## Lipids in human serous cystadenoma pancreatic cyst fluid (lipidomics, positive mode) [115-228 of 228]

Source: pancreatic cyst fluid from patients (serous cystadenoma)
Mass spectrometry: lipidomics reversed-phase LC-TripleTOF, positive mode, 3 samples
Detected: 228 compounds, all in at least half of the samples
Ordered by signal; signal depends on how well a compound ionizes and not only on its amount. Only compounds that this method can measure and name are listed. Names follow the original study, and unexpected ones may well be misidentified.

| Rank | Compound | Detected in |
| --- | --- | --- |
| 115 | TG 49:0 | 3/3 |
| 116 | TG 56:6 | 3/3 |
| 117 | CE 22:6 | 3/3 |
| 118 | PE P-36:3 | 3/3 |
| 119 | PC 30:0 | 3/3 |
| 120 | DG 34:2 | 3/3 |
| 121 | PE 33:0 | 3/3 |
| 122 | TG 46:2 | 3/3 |
| 123 | LPE 24:0 | 2/3 |
| 124 | LPC 24:0 | 3/3 |
| 125 | LPC 20:0 | 2/3 |
| 126 | DG 36:1 | 3/3 |
| 127 | PE P-34:2 | 3/3 |
| 128 | SM 40:4 | 3/3 |
| 129 | SM 32:2 | 3/3 |
| 130 | DG 36:3 | 3/3 |
| 131 | DG 32:0 | 3/3 |
| 132 | TG 51:2 | 3/3 |
| 133 | TG 53:3 | 3/3 |
| 134 | TG 51:3 | 3/3 |
| 135 | PC P-44:4 | 3/3 |
| 136 | PC 34:3 | 3/3 |
| 137 | TG 52:6 | 3/3 |
| 138 | SM 35:2 | 3/3 |
| 139 | TG 56:8 | 3/3 |
| 140 | DG 36:4 | 3/3 |
| 141 | PE 32:0 | 3/3 |
| 142 | TG 49:1 | 3/3 |
| 143 | PC 33:2 | 3/3 |
| 144 | SM 32:0 | 3/3 |
| 145 | TG 56:4 | 3/3 |
| 146 | TG 54:0 | 3/3 |
| 147 | LPC P-20:0 | 3/3 |
| 148 | DG 38:3 | 2/3 |
| 149 | CE 20:5 | 3/3 |
| 150 | CE 16:0 | 3/3 |
| 151 | SM 38:4 | 3/3 |
| 152 | DG 30:0 | 3/3 |
| 153 | SM 43:0 | 3/3 |
| 154 | LPC 15:0 | 2/3 |
| 155 | TG 53:2 | 3/3 |
| 156 | PE 40:6 | 3/3 |
| 157 | LPE 18:1 | 2/3 |
| 158 | TG 53:4 | 2/3 |
| 159 | TG 54:1 | 3/3 |
| 160 | TG 56:3 | 3/3 |
| 161 | DG 32:1 | 3/3 |
| 162 | PC 30:1 | 3/3 |
| 163 | PC 40:10 | 3/3 |
| 164 | PC 38:7 | 3/3 |
| 165 | TG 49:2 | 3/3 |
| 166 | TG 53:5 | 3/3 |
| 167 | PE 36:5 | 3/3 |
| 168 | DG 38:5 | 3/3 |
| 169 | TG 53:1 | 3/3 |
| 170 | PC 36:6 | 2/3 |
| 171 | LPE 20:3 | 3/3 |
| 172 | PC 32:2 | 3/3 |
| 173 | TG 42:1 | 3/3 |
| 174 | TG 56:2 | 3/3 |
| 175 | LPE 18:2 | 3/3 |
| 176 | PC 30:3 | 3/3 |
| 177 | PE 35:1 | 3/3 |
| 178 | LPC 23:0 | 3/3 |
| 179 | TG 44:1 | 3/3 |
| 180 | PC 40:8 | 2/3 |
| 181 | LPE 22:6 | 3/3 |
| 182 | LPC 18:3 | 3/3 |
| 183 | LPC 22:4 | 2/3 |
| 184 | TG 50:5 | 3/3 |
| 185 | TG 58:8 | 3/3 |
| 186 | TG 46:3 | 3/3 |
| 187 | TG 49:3 | 3/3 |
| 188 | TG 58:9 | 3/3 |
| 189 | TG 54:7 | 3/3 |
| 190 | CE 16:1 | 2/3 |
| 191 | TG 51:4 | 2/3 |
| 192 | PC 35:3 | 3/3 |
| 193 | DG 40:7 | 2/3 |
| 194 | DG 32:2 | 3/3 |
| 195 | TG 44:2 | 3/3 |
| 196 | TG 55:3 | 2/3 |
| 197 | TG 58:6 | 2/3 |
| 198 | PC 42:5 | 2/3 |
| 199 | PE P-38:2 | 3/3 |
| 200 | DG 34:3 | 3/3 |
| 201 | TG 40:1 | 3/3 |
| 202 | PC 28:0 | 2/3 |
| 203 | PC 44:4 | 3/3 |
| 204 | LPC 14:0 | 2/3 |
| 205 | DG 38:6 | 2/3 |
| 206 | TG 56:0 | 2/3 |
| 207 | LPC 24:1 | 2/3 |
| 208 | TG 58:5 | 2/3 |
| 209 | TG 54:8 | 2/3 |
| 210 | PC 40:7 | 3/3 |
| 211 | PC 36:7 | 3/3 |
| 212 | TG 58:10 | 3/3 |
| 213 | PE P-38:1 | 2/3 |
| 214 | PC 42:10 | 3/3 |
| 215 | TG 60:12 | 3/3 |
| 216 | TG 58:11 | 3/3 |
| 217 | TG 55:7 | 2/3 |
| 218 | TG 58:12 | 3/3 |
| 219 | TG 58:2 | 2/3 |
| 220 | DG 36:5 | 2/3 |
| 221 | PE P-42:6 | 2/3 |
| 222 | TG 58:1 | 3/3 |
| 223 | TG 56:1 | 2/3 |
| 224 | TG 58:3 | 2/3 |
| 225 | PC 38:5 | 2/3 |
| 226 | PC 34:4 | 3/3 |
| 227 | TG 60:11 | 2/3 |
| 228 | TG 60:9 | 2/3 |